# Proteome of wild-type Saccharomyces cerevisiae cells (rows 1–565 of 2827)

Wild-type baker's yeast provided the control proteome in a screen of strains each deleted for a single RNA-binding protein. Whole-cell lysates were digested in gel with LysC and analysed by label-free LC-MS/MS.

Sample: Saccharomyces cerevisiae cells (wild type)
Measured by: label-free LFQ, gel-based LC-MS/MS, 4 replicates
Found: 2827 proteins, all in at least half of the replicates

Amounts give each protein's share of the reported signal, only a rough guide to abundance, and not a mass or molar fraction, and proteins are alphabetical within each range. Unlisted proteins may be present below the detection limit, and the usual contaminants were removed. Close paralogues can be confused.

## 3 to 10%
ENO2 Enolase 2

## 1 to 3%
ADH1 Alcohol dehydrogenase 1
CDC19 Pyruvate kinase 1
EFT1 Elongation factor 2
FBA1 Fructose-bisphosphate aldolase
GPM1 Phosphoglycerate mutase 1
HSC82 ATP-dependent molecular chaperone HSC82
PDC1 Pyruvate decarboxylase isozyme 1
PGK1 Phosphoglycerate kinase
SSA2 Heat shock protein SSA2
TDH2 Glyceraldehyde-3-phosphate dehydrogenase 2
TEF1 Elongation factor 1-alpha

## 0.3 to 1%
ADE17 Bifunctional purine biosynthesis protein ADE17
AHP1 Peroxiredoxin AHP1
ALD6 Magnesium-activated aldehyde dehydrogenase, cytosolic
ASC1 Small ribosomal subunit protein RACK1
ENO1 Enolase 1
FAS1 Fatty acid synthase subunit beta
FAS2 Fatty acid synthase subunit alpha
GPP1 Glycerol-1-phosphate phosphohydrolase 1
GUS1 Glutamate--tRNA ligase, cytoplasmic
HXK2 Hexokinase-2
ILV5 Ketol-acid reductoisomerase, mitochondrial
MET6 5-methyltetrahydropteroyltriglutamate--homocysteine methyltransferase
PAB1 Polyadenylate-binding protein, cytoplasmic and nuclear
PFK1 ATP-dependent 6-phosphofructokinase subunit alpha
PGI1 Glucose-6-phosphate isomerase
PSA1 Mannose-1-phosphate guanyltransferase
RPL10 Large ribosomal subunit protein uL16
RPL13B Large ribosomal subunit protein eL13B
RPL15A Large ribosomal subunit protein eL15A
RPL17A Large ribosomal subunit protein uL22A
RPL21B Large ribosomal subunit protein eL21B
RPL25 Large ribosomal subunit protein uL23
RPL26B Large ribosomal subunit protein uL24B
RPL28 Large ribosomal subunit protein uL15
RPL3 Large ribosomal subunit protein uL3
RPL32 Large ribosomal subunit protein eL32
RPL4B Large ribosomal subunit protein uL4B
RPL7A Large ribosomal subunit protein uL30A
RPL8B Large ribosomal subunit protein eL8B
RPL9B Large ribosomal subunit protein uL6B
RPP0 Large ribosomal subunit protein uL10
RPS12 Small ribosomal subunit protein eS12
RPS17A/RPS17B Small ribosomal subunit protein eS17A
RPS19A Small ribosomal subunit protein eS19A
RPS1A Small ribosomal subunit protein eS1A
RPS3 Small ribosomal subunit protein uS3
RPS7B Small ribosomal subunit protein eS7B
RPS9B Small ribosomal subunit protein uS4B
SAH1 Adenosylhomocysteinase
SHM2 Serine hydroxymethyltransferase, cytosolic
SSB2 Ribosome-associated molecular chaperone SSB2
SSC1 Import motor subunit, mitochondrial
SSE1 Heat shock protein homolog SSE1
TDH3 Glyceraldehyde-3-phosphate dehydrogenase 3
TKL1 Transketolase 1
TPI1 Triosephosphate isomerase
URA2 Multifunctional protein URA2
VMA1 V-type proton ATPase catalytic subunit A
YBR084C-A RPL19A SGDID:S000002156, Chr II from 414753-414186,415261-415260, Genome Release 64-2-1, reverse complement, Verified ORF, Ribosomal 60S subunit protein L19A
YBR181C RP9
YDL191W RPL35A SGDID:S000002350, Chr IV from 117664-117666,118158-118517, Genome Release 64-2-1, Verified ORF, Ribosomal 60S subunit protein L35A
YDR025W RPS11A SGDID:S000002432, Chr IV from 491515-491559,491899-492324, Genome Release 64-2-1, Verified ORF, Protein component of the small (40S) ribosomal subunit
YDR418W RPL12A SGDID:S000000780, Chr V from 53218-52721, Genome Release 64-2-1, reverse complement, Verified ORF, Ribosomal 60S subunit protein L12A
YEF3 Elongation factor 3A
YFR031C-A RPL2B SGDID:S000001280, Chr IX from 316768-316771,317172-317932, Genome Release 64-2-1, Verified ORF, Ribosomal 60S subunit protein L2B
YGL135W RPL1A SGDID:S000006141, Chr XVI from 135790-136443, Genome Release 64-2-1, Verified ORF, Ribosomal 60S subunit protein L1A
YHR203C RP5
YIL069C
YML026C
YMR143W RPS16A SGDID:S000004751, Chr XIII from 551928-551951,552496-552903, Genome Release 64-2-1, Verified ORF, Protein component of the small (40S) ribosomal subunit

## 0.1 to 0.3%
AAT2 Aspartate aminotransferase, cytoplasmic
ACC1 Acetyl-CoA carboxylase
ACO1 Aconitate hydratase, mitochondrial
ACT1 Actin
ADE12 Adenylosuccinate synthetase
ADE13 Adenylosuccinate lyase
ADE3 C-1-tetrahydrofolate synthase, cytoplasmic
ADE57 Bifunctional purine biosynthetic protein ADE5,7
ADE6 Phosphoribosylformylglycinamidine synthase
ADK1 Adenylate kinase
ADO1 Adenosine kinase
ALA1 Alanine--tRNA ligase, mitochondrial
ARC1 tRNA-aminoacylation cofactor ARC1
ARO1 Pentafunctional AROM polypeptide
ARO8 Aromatic/aminoadipate aminotransferase 1
ASN1 Asparagine synthetase [glutamine-hydrolyzing] 1
ASN2 Asparagine synthetase [glutamine-hydrolyzing] 2
ATP1 ATP synthase subunit alpha, mitochondrial
ATP2 ATP synthase subunit beta, mitochondrial
BAT1 Branched-chain-amino-acid aminotransferase, mitochondrial
BMH1 Protein BMH1
CDC48 Cell division control protein 48
CDC60 Leucine--tRNA ligase, cytoplasmic
CHC1 Clathrin heavy chain
COF1 Cofilin
CPR1 Peptidyl-prolyl cis-trans isomerase
CYS3 Cystathionine gamma-lyase
CYS4 Cystathionine beta-synthase
DED81 Asparagine--tRNA ligase, cytoplasmic
DPS1 Aspartate--tRNA ligase, cytoplasmic
DYS1 Deoxyhypusine synthase
EFB1 Elongation factor 1-beta
ERG10 Acetyl-CoA acetyltransferase
ERG13 Hydroxymethylglutaryl-CoA synthase
ERG20 Farnesyl pyrophosphate synthase
FRS1 Phenylalanine--tRNA ligase beta subunit
FRS2 Phenylalanine--tRNA ligase alpha subunit
GCN1 eIF-2-alpha kinase activator GCN1
GDH1 NADP-specific glutamate dehydrogenase 1
GLN4 Glutamine--tRNA ligase
GND1 6-phosphogluconate dehydrogenase, decarboxylating 1
GRS1 Glycine--tRNA ligase 1, mitochondrial
GSP2 GTP-binding nuclear protein GSP2/CNR2
GUA1 GMP synthase [glutamine-hydrolyzing]
HHF1 Histone H4
HIS4 Histidine biosynthesis trifunctional protein
HOM6 Homoserine dehydrogenase
HSP104 Heat shock protein 104
HSP60 Heat shock protein 60, mitochondrial
HTB1/HTB2 Histone H2B.1
HXK1 Hexokinase-1
HYP2 Eukaryotic translation initiation factor 5A-1
ILS1 Isoleucine--tRNA ligase, cytoplasmic
ILV3 Dihydroxy-acid dehydratase, mitochondrial
IPP1 Inorganic pyrophosphatase
KAP123 Importin subunit beta-4
KAR2 Endoplasmic reticulum chaperone BiP
KRS1 Lysine--tRNA ligase, cytoplasmic
LEU1 3-isopropylmalate dehydratase
LPD1 Dihydrolipoyl dehydrogenase, mitochondrial
MES1 Methionine--tRNA ligase, cytoplasmic
MMF1 Protein MMF1, mitochondrial
OLA1 Obg-like ATPase 1
OYE2 NADPH dehydrogenase 2
PDI1 Protein disulfide-isomerase
PFK2 ATP-dependent 6-phosphofructokinase subunit beta
PMA1/PMA2 Plasma membrane ATPase 1
PMI40 Mannose-6-phosphate isomerase
POR1 Non-selective voltage-gated ion channel 1
PYC2 Pyruvate carboxylase 2
RNR4 Ribonucleoside-diphosphate reductase small chain 2
RPG1 Eukaryotic translation initiation factor 3 subunit A
RPL11A/RPL11B Large ribosomal subunit protein uL5A
RPL14B Large ribosomal subunit protein eL14B
RPL16A Large ribosomal subunit protein uL13A
RPL16B Large ribosomal subunit protein uL13B
RPL20B/RPL20A Large ribosomal subunit protein eL20B
RPL22A Large ribosomal subunit protein eL22A
RPL24B Large ribosomal subunit protein eL24B
RPL27A/RPL27B Large ribosomal subunit protein eL27A
RPL30 Large ribosomal subunit protein eL30
RPL31A Large ribosomal subunit protein eL31A
RPL33B Large ribosomal subunit protein eL33B
RPL34A Large ribosomal subunit protein eL34A
RPL36A Large ribosomal subunit protein eL36A
RPL38 Large ribosomal subunit protein eL38
RPL5 Large ribosomal subunit protein uL18
RPL6B Large ribosomal subunit protein eL6B
RPS0B Small ribosomal subunit protein uS2B
RPS13 Small ribosomal subunit protein uS15
RPS14A Small ribosomal subunit protein uS11A
RPS15 Small ribosomal subunit protein uS19
RPS1B Small ribosomal subunit protein eS1B
RPS2 Small ribosomal subunit protein uS5
RPS20 Small ribosomal subunit protein uS10
RPS21A/RPS21B Small ribosomal subunit protein eS21A
RPS22B/RPS22A Small ribosomal subunit protein uS8B
RPS25A Small ribosomal subunit protein eS25A
RPS27A/RPS27B Small ribosomal subunit protein eS27A
RPS29A Small ribosomal subunit protein uS14A
RPS31 Ubiquitin-ribosomal protein eS31 fusion protein
RPS5 Small ribosomal subunit protein uS7
RPS7A Small ribosomal subunit protein eS7A
SAM1 S-adenosylmethionine synthase 1
SCP160 Protein SCP160
SEC53 Phosphomannomutase
SES1 Serine--tRNA ligase, cytoplasmic
SSA1 Heat shock protein SSA1
SSZ1 Ribosome-associated complex subunit SSZ1
STI1 Heat shock protein STI1
STM1 Suppressor protein STM1
SUB2 ATP-dependent RNA helicase SUB2
TAL1 Transaldolase
TDH1 Glyceraldehyde-3-phosphate dehydrogenase 1
TEF4 Elongation factor 1-gamma 2
THR4 Threonine synthase
THS1 Threonine--tRNA ligase, cytoplasmic
TIF1 ATP-dependent RNA helicase eIF4A
TRP5 Tryptophan synthase
TRR1 Thioredoxin reductase 1
TSA1 Peroxiredoxin TSA1
TY1B-JR2 Transposon Ty1-JR2 Gag-Pol polyprotein
TYS1 Tyrosine--tRNA ligase, cytoplasmic
UBA1 Ubiquitin-activating enzyme E1 1
UGP1 UTP--glucose-1-phosphate uridylyltransferase
URA1 Dihydroorotate dehydrogenase (fumarate)
URA7 CTP synthase 1
VAS1 Valine--tRNA ligase, mitochondrial
VMA2 V-type proton ATPase subunit B
VMA4 V-type proton ATPase subunit E
VTC4 Vacuolar transporter chaperone complex subunit 4
WTM1 Transcriptional modulator WTM1
YBL072C RPS8B SGDID:S000000904, Chr V from 363100-363702, Genome Release 64-2-1, Verified ORF, Protein component of the small (40S) ribosomal subunit
YBL087C RPL23B SGDID:S000000919, Chr V from 396769-396810,397282-397653, Genome Release 64-2-1, Verified ORF, Ribosomal 60S subunit protein L23B
YDR341C Arginine--tRNA ligase, cytoplasmic
YHB1 Flavohemoprotein
YHR020W Putative proline--tRNA ligase YHR020W
YNL162W RPL42A SGDID:S000005106, Chr XIV from 331322-331325,331838-332154, Genome Release 64-2-1, Verified ORF, Ribosomal 60S subunit protein L42A
YOL120C RPL18A SGDID:S000005480, Chr XV from 93843-93395,94402-94291, Genome Release 64-2-1, reverse complement, Verified ORF, Ribosomal 60S subunit protein L18A
YOR182C
YPR043W RPL43A SGDID:S000006247, Chr XVI from 654166-654167,654571-654847, Genome Release 64-2-1, Verified ORF, Ribosomal 60S subunit protein L43A
YPR132W
ZUO1 Zuotin

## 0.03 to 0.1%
ABF2 ARS-binding factor 2, mitochondrial
ABP1 Actin-binding protein
ACS2 Acetyl-coenzyme A synthetase 2
ADE1 Phosphoribosylaminoimidazole-succinocarboxamide synthase
ADE16 Bifunctional purine biosynthesis protein ADE16
ADE2 Phosphoribosylaminoimidazole carboxylase
ADE4 Amidophosphoribosyltransferase
ADH3 Alcohol dehydrogenase 3, mitochondrial
ADH6 NADP-dependent alcohol dehydrogenase 6
ALD4 Potassium-activated aldehyde dehydrogenase, mitochondrial
ALD5 Aldehyde dehydrogenase 5, mitochondrial
APA1 Protein APA1
APE2 Aminopeptidase 2, mitochondrial
APE3 Aminopeptidase Y
APT1 Adenine phosphoribosyltransferase 1
ARB1 ABC transporter ATP-binding protein ARB1
ARO2 Chorismate synthase ARO2
ARO3 Phospho-2-dehydro-3-deoxyheptonate aldolase, phenylalanine-inhibited
ARO4 Phospho-2-dehydro-3-deoxyheptonate aldolase, tyrosine-inhibited
ARP3 Actin-related protein 3
ARX1 Probable metalloprotease ARX1
BEM2 GTPase-activating protein BEM2/IPL2
BFR1 Nuclear segregation protein BFR1
BMH2 Protein BMH2
CAM1 Elongation factor 1-gamma 1
CAR2 Ornithine aminotransferase
CCT2 T-complex protein 1 subunit beta
CCT3 T-complex protein 1 subunit gamma
CCT4 T-complex protein 1 subunit delta
CCT5 T-complex protein 1 subunit epsilon
CCT6 T-complex protein 1 subunit zeta
CCT7 T-complex protein 1 subunit eta
CCT8 T-complex protein 1 subunit theta
CDC33 Eukaryotic translation initiation factor 4E
CDS1 Phosphatidate cytidylyltransferase
CIT1 Citrate synthase, mitochondrial
CLU1 Clustered mitochondria protein 1
COP1 Coatomer subunit alpha
COR1 Cytochrome b-c1 complex subunit 1, mitochondrial
CPA2 Carbamoyl phosphate synthase arginine-specific large chain
CPR3 Peptidyl-prolyl cis-trans isomerase C, mitochondrial
CPR6 Peptidyl-prolyl cis-trans isomerase CPR6
CRM1 Exportin-1
DAK1 Dihydroxyacetone kinase 1
DBP2 ATP-dependent RNA helicase DBP2
DED1 ATP-dependent RNA helicase DED1
DLD3 D-2-hydroxyglutarate--pyruvate transhydrogenase DLD3
DPM1 Dolichol-phosphate mannosyltransferase
DUG1 Cys-Gly metallodipeptidase DUG1
EDE1 EH domain-containing and endocytosis protein 1
EGD1 Nascent polypeptide-associated complex subunit beta-1
EGD2 Nascent polypeptide-associated complex subunit alpha
ERG11 Lanosterol 14-alpha demethylase CYP51
ERG6 Sterol 24-C-methyltransferase ERG6
FAA1 Long-chain-fatty-acid--CoA ligase 1
FAA4 Long-chain-fatty-acid--CoA ligase 4
FKS1 1,3-beta-glucan synthase component FKS1
FPR1 FK506-binding protein 1
FRD1 Fumarate reductase 1
FUM1 Fumarate hydratase, mitochondrial
FUN12 Eukaryotic translation initiation factor 5B
FUR1 Uracil phosphoribosyltransferase
GAS1 1,3-beta-glucanosyltransferase GAS1
GCD11 Eukaryotic translation initiation factor 2 subunit gamma
GCN20 Protein GCN20
GCV2 Glycine dehydrogenase (decarboxylating), mitochondrial
GDI1 Rab GDP-dissociation inhibitor
GET3 ATPase GET3
GFA1 Glutamine--fructose-6-phosphate aminotransferase [isomerizing]
GLK1 Glucokinase-1
GLN1 Glutamine synthetase
GLR1 Glutathione reductase
GLT1 Glutamate synthase [NADH]
GLY1 Low specificity L-threonine aldolase
GPD1 Glycerol-3-phosphate dehydrogenase [NAD(+)] 1
GPP2 Glycerol-1-phosphate phosphohydrolase 2
GPX2 Glutathione peroxidase-like peroxiredoxin 2
GRE3 NADPH-dependent aldose reductase GRE3
GUK1 Guanylate kinase
GVP36 Protein GVP36
HIS1 ATP phosphoribosyltransferase
HIS7 Imidazole glycerol phosphate synthase hisHF
HNT1 Adenosine 5'-monophosphoramidase HNT1
HOM2 Aspartate-semialdehyde dehydrogenase
HRI1 Protein HRI1
HSP10 10 kDa heat shock protein, mitochondrial
HSP26 Heat shock protein 26
HSP82 ATP-dependent molecular chaperone HSP82
HTA1/HTA2 Histone H2A.1
HTS1 Histidine--tRNA ligase, mitochondrial
IDH1 Isocitrate dehydrogenase [NAD] subunit 1, mitochondrial
IDH2 Isocitrate dehydrogenase [NAD] subunit 2, mitochondrial
IDP1 Isocitrate dehydrogenase [NADP], mitochondrial
ILV2 Acetolactate synthase catalytic subunit, mitochondrial
ILV6 Acetolactate synthase small subunit, mitochondrial
IMD2 Inosine-5'-monophosphate dehydrogenase 2
IMD3 Inosine-5'-monophosphate dehydrogenase 3
IMD4 Inosine-5'-monophosphate dehydrogenase 4
KES1 Oxysterol-binding protein homolog 4
KGD1 2-oxoglutarate dehydrogenase, mitochondrial
LAP3 Cysteine proteinase 1, mitochondrial
LAT1 Dihydrolipoyllysine-residue acetyltransferase component of pyruvate dehydrogenase complex, mitochondrial
LEU4 2-isopropylmalate synthase
LIA1 Deoxyhypusine hydroxylase
LSC1 Succinate--CoA ligase [ADP-forming] subunit alpha, mitochondrial
LSP1 Sphingolipid long chain base-responsive protein LSP1
LYS2 L-2-aminoadipate reductase
LYS20 Homocitrate synthase, cytosolic isozyme
LYS9 Saccharopine dehydrogenase [NADP(+), L-glutamate-forming]
MAE1 NAD-dependent malic enzyme, mitochondrial
MAP1 Methionine aminopeptidase 1
MBF1 Multiprotein-bridging factor 1
MCX1 ATP-dependent clpX-like chaperone, mitochondrial
MDH1 Malate dehydrogenase, mitochondrial
MDN1 Midasin
MIR1 Mitochondrial phosphate carrier protein
MIS1 C-1-tetrahydrofolate synthase, mitochondrial
MTD1 Methylenetetrahydrofolate dehydrogenase [NAD(+)]
MVD1 Diphosphomevalonate decarboxylase
NAT1 N-terminal acetyltransferase A complex subunit NAT1
NCL1 Multisite-specific tRNA:(cytosine-C(5))-methyltransferase
NEW1 [NU+] prion formation protein 1
NIP1 Eukaryotic translation initiation factor 3 subunit C
NOG1 Nucleolar GTP-binding protein 1
NOP1 rRNA 2'-O-methyltransferase fibrillarin
NOP56 Nucleolar protein 56
NOP58 Nucleolar protein 58
NPT1 Nicotinate phosphoribosyltransferase
NSP1 Nucleoporin NSP1
NUP2 Nucleoporin NUP2
PAA1 Polyamine N-acetyltransferase 1
PDA1 Pyruvate dehydrogenase E1 component subunit alpha, mitochondrial
PDB1 Pyruvate dehydrogenase E1 component subunit beta, mitochondrial
PEP4 Saccharopepsin
PET9 ADP,ATP carrier protein 2
PGM2 Phosphoglucomutase 2
PHO88 SRP-independent targeting protein 3
PIL1 Sphingolipid long chain base-responsive protein PIL1
PNC1 Nicotinamidase
POL30 Proliferating cell nuclear antigen
PRO2 Gamma-glutamyl phosphate reductase
PRO3 Pyrroline-5-carboxylate reductase
PRT1 Eukaryotic translation initiation factor 3 subunit B
PYP1 Polyol phosphate phosphatase PYP1
QCR2 Cytochrome b-c1 complex subunit 2, mitochondrial
QRI1 UDP-N-acetylglucosamine pyrophosphorylase
RIB4 6,7-dimethyl-8-ribityllumazine synthase
RKI1 Ribose-5-phosphate isomerase
RLI1 Translation initiation factor RLI1
RNA1 Ran GTPase-activating protein 1
RNR1 Ribonucleoside-diphosphate reductase large chain 1
RNR2 Ribonucleoside-diphosphate reductase small chain 1
RPA135 DNA-directed RNA polymerase I subunit RPA135
RPA190 DNA-directed RNA polymerase I subunit RPA190
RPC40 DNA-directed RNA polymerases I and III subunit RPAC1
RPL14A Large ribosomal subunit protein eL14A
RPL36B Large ribosomal subunit protein eL36B
RPL37A Large ribosomal subunit protein eL37A
RPL6A Large ribosomal subunit protein eL6A
RPL8A Large ribosomal subunit protein eL8A
RPL9A Large ribosomal subunit protein uL6A
RPN1 26S proteasome regulatory subunit RPN1
RPN2 26S proteasome regulatory subunit RPN2
RPN5 26S proteasome regulatory subunit RPN5
RPN6 26S proteasome regulatory subunit RPN6
RPO21 DNA-directed RNA polymerase II subunit RPB1
RPP1A Large ribosomal subunit protein P1A
RPP1B Large ribosomal subunit protein P1B
RPP2A Large ribosomal subunit protein P2A
RPP2B Large ribosomal subunit protein P2B
RPS0A Small ribosomal subunit protein uS2A
RPS10A/RPS10B Small ribosomal subunit protein eS10A
RPS19B Small ribosomal subunit protein eS19B
RPS26A Small ribosomal subunit protein eS26A
RPS28A/RPS28B Small ribosomal subunit protein eS28A
RPS29B Small ribosomal subunit protein uS14B
RPT2 26S proteasome regulatory subunit 4 homolog
RPT4 26S proteasome subunit RPT4
RPT5 26S proteasome regulatory subunit 6A
RRP5 rRNA biogenesis protein RRP5
RTN1 Reticulon-like protein 1
SAC6 Fimbrin
SAM4 Homocysteine S-methyltransferase 2
SBP1 Single-stranded nucleic acid-binding protein
SCL1 Proteasome subunit alpha type-1
SEC14 SEC14 cytosolic factor
SEC18 Vesicular-fusion protein SEC18
SEC21 Coatomer subunit gamma
SEC23 Protein transport protein SEC23
SEC24 Protein transport protein SEC24
SEC26 Coatomer subunit beta
SEC27 Coatomer subunit beta'
SEC31 Protein transport protein SEC31
SER1 Phosphoserine aminotransferase
SFA1 S-(hydroxymethyl)glutathione dehydrogenase
SGT2 Small glutamine-rich tetratricopeptide repeat-containing protein 2
SHM1 Serine hydroxymethyltransferase, mitochondrial
SIS1 Protein SIS1
SNU13 13 kDa ribonucleoprotein-associated protein
SOD1 Superoxide dismutase [Cu-Zn]
SOD2 Superoxide dismutase [Mn], mitochondrial
SPE3 Spermidine synthase SPE3
SPF1 Endoplasmic reticulum transmembrane helix translocase
SRO9 RNA-binding protein SRO9
SRV2 Adenylyl cyclase-associated protein
SSB1 Ribosome-associated molecular chaperone SSB1
SUI2 Eukaryotic translation initiation factor 2 subunit alpha
SUP35 Eukaryotic peptide chain release factor GTP-binding subunit
SUP45 Eukaryotic peptide chain release factor subunit 1
TCP1 T-complex protein 1 subunit alpha
THR1 Homoserine kinase
TIF3 Eukaryotic translation initiation factor 4B
TIF34 Eukaryotic translation initiation factor 3 subunit I
TIF4631 Eukaryotic initiation factor 4F subunit p150
TIF5 Eukaryotic translation initiation factor 5
TMA19 Translationally-controlled tumor protein homolog
TOM70 Mitochondrial import receptor subunit TOM70
TPS2 Trehalose-phosphatase
TRP2 Anthranilate synthase component 1
TRP3 Multifunctional tryptophan biosynthesis protein
TRX1 Thioredoxin-1
TRX2 Thioredoxin-2
TSC13 Very-long-chain enoyl-CoA reductase
TUB1 Tubulin alpha-1 chain
TUB2 Tubulin beta chain
UBC4 Ubiquitin-conjugating enzyme E2 4
URA4 Dihydroorotase
URA5 Orotate phosphoribosyltransferase 1
VMA13 V-type proton ATPase subunit H
VMA5 V-type proton ATPase subunit C
VPS1 Vacuolar protein sorting-associated protein 1
VTC1 Vacuolar transporter chaperone complex subunit 1
VTC2 Vacuolar transporter chaperone complex subunit 2
VTC3 Vacuolar transporter chaperone 3 complex subunit 3
WRS1 Tryptophan--tRNA ligase, cytoplasmic
XRN1 5'-3' exoribonuclease 1
YDJ1 Mitochondrial protein import protein MAS5
YDL124W NADPH-dependent alpha-keto amide reductase
YER156C MYG1 protein YER156C
YLR179C Uncharacterized protein YLR179C
YMR099C Glucose-6-phosphate 1-epimerase
YMR226C NADP-dependent 3-hydroxy acid dehydrogenase
YMR315W Uncharacterized protein YMR315W
YNL247W Cysteine--tRNA ligase
YOP1 Protein YOP1
YPR1 Aldehyde reductase YPR1
YPT1 GTP-binding protein YPT1
YRA1 RNA annealing protein YRA1
YRB1 Ran-specific GTPase-activating protein 1
ZWF1 Glucose-6-phosphate 1-dehydrogenase

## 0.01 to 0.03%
AAP1 Alanine/arginine aminopeptidase
AIM9 Altered inheritance of mitochondria protein 9, mitochondrial
AIP1 Actin-interacting protein 1
ALO1 D-arabinono-1,4-lactone oxidase
APE1 Vacuolar aminopeptidase 1
APE4 Aspartyl aminopeptidase 4
ARA1 D-arabinose dehydrogenase [NAD(P)+] heavy chain
ARP2 Actin-related protein 2
ATP3 ATP synthase subunit gamma, mitochondrial
BAT2 Branched-chain-amino-acid aminotransferase, cytosolic
CAR1 Arginase
CBF5 H/ACA ribonucleoprotein complex subunit CBF5
CCS1 Superoxide dismutase 1 copper chaperone
CDC37 Hsp90 co-chaperone Cdc37
CHA1 Catabolic L-serine/threonine dehydratase
CPS1 Carboxypeptidase S
CRN1 Coronin-like protein
DHH1 ATP-dependent RNA helicase DHH1
DUR1,2 Urea amidolyase
ERG9 Squalene synthase ERG9
FSH1 Family of serine hydrolases 1
GCS1 ADP-ribosylation factor GTPase-activating protein GCS1
GCV1 Aminomethyltransferase, mitochondrial
GDA1 Guanosine-diphosphatase
GLO3 ADP-ribosylation factor GTPase-activating protein GLO3
HCH1 Hsp90 co-chaperone HCH1
HCR1 Eukaryotic translation initiation factor 3 subunit J
HHT1 Histone H3
HMF1 Protein HMF1
IDI1 Isopentenyl-diphosphate delta-isomerase
ILV1 Threonine dehydratase, mitochondrial
KAP95 Importin subunit beta-1
KTR1 Alpha-1,2 mannosyltransferase KTR1
LAP2 Leucine aminopeptidase 2
LYS12 Homoisocitrate dehydrogenase, mitochondrial
MCR1 NADH-cytochrome b5 reductase 2
MDH3 Malate dehydrogenase, peroxisomal
MET5 Sulfite reductase [NADPH] subunit beta
MRH1 Protein MRH1
MRT4 Ribosome assembly factor MRT4
MYO5 Myosin-5
NCP1 NADPH--cytochrome P450 reductase
NIF3 NGG1-interacting factor 3
NOG2 Nucleolar GTP-binding protein 2
NOP7 Pescadillo homolog
NPL3 Serine/arginine (SR)-type shuttling mRNA binding protein NPL3
NUG1 Nuclear GTP-binding protein NUG1
PAN5 2-dehydropantoate 2-reductase
PDR5 Pleiotropic ABC efflux transporter of multiple drugs
PDX3 Pyridoxamine 5'-phosphate oxidase
PEX25 Peroxisomal membrane protein PEX25
PGM1 Phosphoglucomutase 1
PHO12/PHO11 Acid phosphatase PHO12
PHO13 4-nitrophenylphosphatase
PRD1 Saccharolysin
PRE10 Probable proteasome subunit alpha type-7
PRE5 Proteasome subunit alpha type-6
PRE6 Proteasome subunit alpha type-4
PRE8 Proteasome subunit alpha type-2
PRS1 Ribose-phosphate pyrophosphokinase 1
PRS3 Ribose-phosphate pyrophosphokinase 3
PRS5 Ribose-phosphate pyrophosphokinase 5
PST2 Protoplast secreted protein 2
PUB1 Nuclear and cytoplasmic polyadenylated RNA-binding protein PUB1
PUP2 Proteasome subunit alpha type-5
PUS1 tRNA pseudouridine synthase 1
RLP7 Ribosome biogenesis protein RLP7
RPB2 DNA-directed RNA polymerase II subunit RPB2
RPE1 Ribulose-phosphate 3-epimerase
RPL37B Large ribosomal subunit protein eL37B
RPN12 26S proteasome regulatory subunit RPN12
RPN7 26S proteasome regulatory subunit RPN7
RPN8 26S proteasome regulatory subunit RPN8
RPN9 26S proteasome regulatory subunit RPN9
RPT1 26S proteasome regulatory subunit 7 homolog
RVB1 RuvB-like protein 1
SAM2 S-adenosylmethionine synthase 2
SAR1 Small COPII coat GTPase SAR1
SEC7 ADP-ribosylation factor guanine nucleotide-exchange factor SEC7
SER33 D-3-phosphoglycerate dehydrogenase 2
SFM1 Protein arginine N-methyltransferase SFM1
SPT16 FACT complex subunit SPT16
SPT6 Transcription elongation factor SPT6
SRP1 Importin subunit alpha
STE23 A-factor-processing enzyme
SUI3 Eukaryotic translation initiation factor 2 subunit beta
TCB3 Tricalbin-3
TOM40 Mitochondrial import receptor subunit TOM40
TPD3 Protein phosphatase PP2A regulatory subunit A
TPS3 Trehalose synthase complex regulatory subunit TPS3
TUF1 Elongation factor Tu, mitochondrial
TUP1 General transcriptional corepressor TUP1
TY1B-ER1/TY1B-A Transposon Ty1-ER1 Gag-Pol polyprotein
UBI4 Polyubiquitin
YGR054W Eukaryotic translation initiation factor 2A
YMR027W Damage-control phosphatase YMR027W
YNK1 Nucleoside diphosphate kinase
YNL134C Uncharacterized protein YNL134C
YOL057W Probable dipeptidyl peptidase 3
YOL098C Uncharacterized protein YOL098C

Glycolytic and fermentative enzymes such as ENO2, PDC1, FBA1, ADH1 and PGK1 rank highest. In this measurement the GAPDH isoform TDH2 ranks above TDH3; the two are highly similar paralogs, so splitting peptides between them may affect how each is ranked. Ribosomal proteins, fatty acid synthase and the peroxiredoxin AHP1 are also prominent.